**Daphnia magna APZ42_020226 (MICOS complex subunit) [A0A0P5Z6A7]**

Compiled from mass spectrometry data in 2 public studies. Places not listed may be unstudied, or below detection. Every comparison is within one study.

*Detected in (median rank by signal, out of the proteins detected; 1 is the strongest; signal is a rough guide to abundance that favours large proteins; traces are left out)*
whole body; #670 of 4400 (1 study)
gut; #1100 of 5000 (1 study)
whole organism; #1500 of 2300 (1 study)